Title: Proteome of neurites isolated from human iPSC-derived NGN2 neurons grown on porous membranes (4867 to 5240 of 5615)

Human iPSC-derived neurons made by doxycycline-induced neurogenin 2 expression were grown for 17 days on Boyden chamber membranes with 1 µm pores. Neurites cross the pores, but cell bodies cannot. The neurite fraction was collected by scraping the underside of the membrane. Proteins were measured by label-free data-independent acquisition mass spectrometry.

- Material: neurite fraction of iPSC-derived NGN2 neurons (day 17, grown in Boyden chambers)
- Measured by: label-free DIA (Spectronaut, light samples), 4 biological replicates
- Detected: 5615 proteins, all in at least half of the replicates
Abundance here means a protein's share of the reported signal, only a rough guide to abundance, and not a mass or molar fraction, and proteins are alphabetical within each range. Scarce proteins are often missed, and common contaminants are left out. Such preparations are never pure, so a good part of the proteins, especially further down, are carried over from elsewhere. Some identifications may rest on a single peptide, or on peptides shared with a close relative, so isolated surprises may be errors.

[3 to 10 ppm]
gene,usual location
AACS,cytoplasm and cytosol
ABCB6,cell membrane and mitochondrion
ABCC1,cell membrane and basolateral cell membrane
ABTB3,membrane
AKAP13,cytoplasm and cytosol
AKR1C4,cytoplasm and cytosol
AKT1S1,cytoplasm and cytosol
ALG12,endoplasmic reticulum
ALMS1,cytoplasm and cytoskeleton
ALYREF,nucleus and cytoplasm
ANKHD1,cytoplasm
ANKS1B,cytoplasm and nucleus
ANP32A,nucleus and cytoplasm
AP4B1,Golgi
AQR,nucleus and nucleoplasm
ARB2A,nucleus and cytoplasm
ARHGAP12,
ARHGEF17,
ARID3A,nucleus and cytoplasm
ARL6IP4,nucleus and nucleolus
ARSF,secreted
ATP11B,recycling endosome membrane and early endosome
ATP5PF,mitochondrion
AURKB,nucleus and chromosome
BAZ1A,nucleus
BBS2,cell projection and cilium membrane
BCKDK,mitochondrion
BET1,endoplasmic reticulum and Golgi
BLOC1S3,cytoplasm
BORCS6,lysosome
BPIFB1,secreted
BRAP,cytoplasm
BRAT1,nucleus and cytoplasm
BRINP1,cytoplasm
BROX,nucleus
BSDC1,
BTAF1,nucleus
BTBD17,secreted
BUB3,nucleus and chromosome
C12orf57,cytoplasm
C2CD2,membrane
C6orf89,Golgi and midbody
C7orf25,
CAMKK1,cytoplasm and nucleus
CASP9,
CBLN1,secreted and postsynaptic cell membrane
CCDC134,endoplasmic reticulum and secreted
CCDC25,cell membrane and endomembrane system
CD55,cell membrane and secreted
CDCA2,nucleus
CDK1,nucleus and cytoplasm
CDKN2AIP,nucleus and nucleoplasm
CEBPZ,nucleus
CEP43,cytoplasm and cytoskeleton
CEP97,cytoplasm and cytoskeleton
CFAP298,cytoplasm and cytoskeleton
CHRNB3,synaptic cell membrane and cell membrane
CLEC16A,endosome membrane and lysosome
CNOT4,cytoplasm and nucleus
COG7,Golgi
COMMD1,nucleus and cytoplasm
COMMD9,nucleus and cytoplasmic vesicle
COQ3,mitochondrion
CPPED1,cytoplasm
CRLF3,cytoplasm
CROCC,cytoplasm and cytoskeleton
CRTAP,secreted and extracellular space
CTDNEP1,endoplasmic reticulum and nucleus
CTU2,cytoplasm
CXorf38,
CYP20A1,membrane
DDR1,cell membrane and secreted
DDX10,cytoplasm and nucleus
DDX18,nucleus and nucleolus
DDX27,nucleus and nucleolus
DENND11,
DHX37,nucleus and nucleolus
DHX57,
DIPK2A,cytoplasmic vesicle and copi-coated vesicle
DKC1,nucleus and nucleolus
DLL3,membrane
DMAC1,mitochondrion
DMD,cell membrane and sarcolemma
DNAAF10,dynein axonemal particle
DNAJC21,cytoplasm and nucleus
DNAJC3,endoplasmic reticulum
DOP1B,early endosome membrane and Golgi
DSCC1,nucleus
DTD2,cytoplasm
DUS2,cytoplasm and endoplasmic reticulum
DYNLT3,nucleus and cytoplasm
EAPP,cytoplasm and nucleus
EFTUD2,nucleus
ELAVL3,
ENDOG,mitochondrion
ERBIN,cell junction and hemidesmosome
ERF,nucleus
ERI3,
ETNK1,cytoplasm
F11R,cell junction and tight junction
FAM20B,Golgi
FAM3C,secreted and cytoplasmic vesicle
FASTKD1,mitochondrion
FASTKD5,mitochondrion
FBXL12,
FBXW11,cytoplasm and nucleus
FGD1,cytoplasm and cell projection
FGFBP3,secreted
FHDC1,cell projection and cilium
FKBP10,endoplasmic reticulum
FNDC3B,membrane
FRMD5,membrane and cell junction
FRRS1L,cell membrane and synapse
FUBP1,nucleus
FZD8,membrane and Golgi
GAB2,cytoplasm and cell membrane
GABARAPL1,cytoplasmic vesicle and autophagosome
GABRA3,postsynaptic cell membrane and cell membrane
GALNT2,Golgi and secreted
GBF1,Golgi and endoplasmic reticulum
GCAT,mitochondrion and nucleus
GGA2,Golgi and endosome membrane
GIGYF2,
GLRX2,mitochondrion and nucleus
GNE,cytoplasm and cytosol
GORASP2,Golgi and endoplasmic reticulum
GPN1,cytoplasm and nucleus
GREB1,membrane
GTF2E1,nucleus
GTF2E2,nucleus
GTF3C5,nucleus
GTPBP6,
HCFC1,cytoplasm and nucleus
HDAC2,nucleus and cytoplasm
HDGFL2,nucleus and cytoplasm
HEATR6,
HERC5,cytoplasm and perinuclear region
HGH1,
HMGB3,nucleus and chromosome
HNRNPH3,nucleus
HTATIP2,cytoplasm
HTRA1,cell membrane and secreted
ICA1L,
IFT70A/IFT70B,cell projection and cilium
ILKAP,cytoplasm
IRF2BP2,cytoplasm and nucleus
ITGB8,cell membrane
KBTBD6,cytoplasm and nucleus
KCNT2,cell membrane
KCTD1,nucleus
KCTD2,
KDM3B,nucleus
KIF20A,Golgi and cytoplasm
KIN,nucleus and cytoplasm
KRTCAP2,endoplasmic reticulum
KTN1,endoplasmic reticulum
LAMA3,secreted and extracellular space
LHFPL2,membrane
LIG3,mitochondrion and nucleus
LIMS1,cell junction and focal adhesion
LIN28A,cytoplasm and rough endoplasmic reticulum
LIN7B,cell membrane and basolateral cell membrane
LMTK3,membrane and cell projection
LSG1,cytoplasm and endoplasmic reticulum
LSM6,cytoplasm and nucleus
LYSMD2,
MAN1B1,endoplasmic reticulum
MAN2A1,Golgi
MAN2B2,secreted
MANBA,lysosome
MAP2K3,
MAP3K13,cytoplasm and membrane
MAPKAPK3,nucleus and cytoplasm
MARCKSL1,cytoplasm and cytoskeleton
MEPCE,nucleus
MEST,endoplasmic reticulum
METAP1D,mitochondrion
METTL17,mitochondrion
MEX3D,cytoplasm and nucleus
MIA2,endoplasmic reticulum
MIA3,endoplasmic reticulum
MIOS,lysosome
MIPEP,mitochondrion
MMGT1,endoplasmic reticulum and Golgi
MORF4L1,nucleus
MRM1,mitochondrion
MRPL20,mitochondrion
MRPL27,mitochondrion
MRPL32,mitochondrion
MRPL33,mitochondrion
MRPS18B,mitochondrion
MRTFA,cytoplasm and nucleus
MSI2,cytoplasm
MTMR10,
MTSS2,cytoplasm and cell projection
NAA20,cytoplasm and nucleus
NCBP1,nucleus and cytoplasm
NCOA5,nucleus
NDN,perikaryon and nucleus
NDUFAF1,mitochondrion
NEK4,cell projection and cilium
NHERF1,cytoplasm and apical cell membrane
NKIRAS1,cytoplasm
NLGN1,cell membrane and postsynaptic density
NMD3,cytoplasm and nucleus
NME4,mitochondrion
NOA1,mitochondrion
NOB1,nucleus
NRBF2,nucleus and cytoplasm
NSG2,membrane and Golgi
NSUN6,cytoplasm
NT5DC1,
NUDT1,cytoplasm and cytosol
NUDT21,nucleus and cytoplasm
NUMA1,nucleus and nucleoplasm
NUP50,nucleus and nuclear pore complex
NUP58,nucleus and nuclear pore complex
NUP62,nucleus and nuclear pore complex
NYNRIN,membrane
OARD1,nucleus and nucleoplasm
ORC6,nucleus
OTUD7A,cytoplasm and nucleus
PACC1,cell membrane
PAIP2,cytoplasm
PAN2,cytoplasm and p-body
PANK2,mitochondrion and nucleus
PARG,nucleus and cytoplasm
PARP1,chromosome and nucleus
PBXIP1,cytoplasm and cytoskeleton
PDS5B,nucleus
PDSS2,mitochondrion
PEDS1,endoplasmic reticulum
PHKA2,cell membrane
PKLR,
PLCD1,
PLPP3,cell membrane and basolateral cell membrane
PLS1,cytoplasm and cell projection
PODXL2,membrane
POGLUT2,endoplasmic reticulum
POGZ,nucleus and chromosome
POMT1,endoplasmic reticulum
PRKD2,cytoplasm and cell membrane
PRKG1,cytoplasm
PRORP,mitochondrion
PRRC1,Golgi and cytoplasm
PSD,cell membrane and cell projection
PSMG2,nucleus
PTBP1,nucleus
PTP4A3,cell membrane and early endosome
PUSL1,
QRICH1,nucleus and cytoplasm
RAB28,cell membrane and cytoplasm
RAB34,cytoplasm and Golgi
RAB3IP,cytoplasm and nucleus
RARS2,mitochondrion
RB1,nucleus and cytoplasm
RBBP7,nucleus
RBM15B,nucleus and nucleoplasm
RBX1,cytoplasm and nucleus
REL,nucleus
RFC5,nucleus
RFK,cytoplasm
RFTN1,cell membrane and cytoplasm
RGS10,cytoplasm and cytosol
RHBDD2,Golgi
RHOBTB1,
RINT1,cytoplasm and endoplasmic reticulum
RIOK1,cytoplasm and cytosol
RIOK3,cytoplasm
RNF123,cytoplasm
RNF150,membrane
RNF20,nucleus
RNGTT,nucleus
RNPS1,nucleus and cytoplasm
RPE,
RPL30,cytoplasm
RPL35A,cytoplasm
RPRD2,
RPS5,cytoplasm and nucleus
RRP1B,nucleus and nucleolus
S1PR2,cell membrane
SAMD4B,cytoplasm and nucleus
SART3,nucleus and nucleoplasm
SCAF4,nucleus
SCD,endoplasmic reticulum
SCLY,cytoplasm and cytosol
SCO2,mitochondrion
SDC1,membrane and secreted
SDF2,secreted
SEH1L,chromosome and centromere
SELENON,endoplasmic reticulum
SEMA3E,secreted
SEMA4B,membrane
SF3B6,nucleus
SGSM2,cytoplasm and melanosome
SH3D19,cytoplasm and nucleus
SIK3,cytoplasm
SKP1,
SLC16A7,cell membrane and basolateral cell membrane
SLC25A19,mitochondrion
SLC25A32,mitochondrion
SLC37A4,endoplasmic reticulum
SLC4A1AP,nucleus and cytoplasm
SLC9A7,Golgi and recycling endosome membrane
SMAD1,cytoplasm and nucleus
SMARCA4,nucleus
SMARCA5,nucleus and chromosome
SMCR8,cytoplasm and nucleus
SMPD1,lysosome and lipid droplet
SNX13,early endosome membrane
SNX14,lysosome and late endosome membrane
SOHLH2,nucleus and cytoplasm
SORBS3,cell junction and cytoplasm
SRSF4,nucleus
SSH1,cytoplasm and cytoskeleton
ST7,membrane
ST8SIA4,Golgi and secreted
STAT1,cytoplasm and nucleus
STK38L,cytoplasm and cytoskeleton
STRADA,nucleus and cytoplasm
SULF2,endoplasmic reticulum and Golgi
SUPT6H,nucleus
SWAP70,cytoplasm and cell membrane
TBC1D22A,
TBC1D23,Golgi and cytoplasmic vesicle
TEX10,nucleus and nucleoplasm
TFIP11,cytoplasm and nucleus
THEM4,cell membrane and cell projection
TIMM9,mitochondrion
TMEM121B,
TMEM223,mitochondrion
TMEM41A,membrane
TMSB4X,cytoplasm and cytoskeleton
TMTC3,membrane and endoplasmic reticulum
TOMM7,mitochondrion
TOP1,nucleus and nucleolus
TOR1AIP2,endoplasmic reticulum and nucleus
TOR1B,endoplasmic reticulum and nucleus
TP53BP1,nucleus and chromosome
TPM4,cytoplasm and cytoskeleton
TRIM24,nucleus and cytoplasm
TRIOBP,nucleus and cytoplasm
TRMT61B,mitochondrion
TSR2,
TTC27,
TUFT1,secreted
TXNDC15,cell projection and cilium membrane
UBA2,cytoplasm and nucleus
UBE2H,
UBR2,nucleus and chromosome
UCK2,
UQCR11,mitochondrion
USP30,mitochondrion
USP33,cytoplasm and perinuclear region
UTP15,nucleus and nucleolus
UVRAG,late endosome and lysosome
VMP1,endoplasmic reticulum and cell membrane
WDR19,cell projection and cilium
WDR33,nucleus
WDR35,cytoplasm and cytoskeleton
WDR59,lysosome
WFS1,endoplasmic reticulum and cytoplasmic vesicle
WWP1,cytoplasm and cell membrane
YIPF6,Golgi
YTHDC2,cytoplasm and perinuclear region
ZC3H11A,nucleus
ZCCHC3,cytoplasm
ZDHHC6,endoplasmic reticulum
ZMYM2,nucleus
ZNF346,nucleus and nucleolus
ZNF532,nucleus
ZNF574,nucleus
ZNF629,nucleus
ZSWIM8,cytoplasm and cytosol